## Danio rerio uckl1b (Uridine-cytidine kinase)

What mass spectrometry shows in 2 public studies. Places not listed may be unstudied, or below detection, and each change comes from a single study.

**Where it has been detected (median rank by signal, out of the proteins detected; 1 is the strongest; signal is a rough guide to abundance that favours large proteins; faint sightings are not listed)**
- ventricle  rank 2500 of 5000 (1 study)
- atrium  rank 2700 of 5300 (1 study)
- PAC2 cells  rank 3700 of 6400 (1 study)

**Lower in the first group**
- day 14 (stationary phase) vs day 8 (exponential phase) [zebrafish PAC2 embryonic cell line cultured cells]: 2.2-fold (n=4)
- day 28 (late stationary phase) vs day 4 (early exponential phase) [zebrafish PAC2 embryonic cell line cultured cells]: 1.6-fold (n=3)
- day 18 (early stationary phase) vs day 7 (mid-exponential phase) [zebrafish PAC2 embryonic cell line cultured cells]: 2.1-fold (n=3)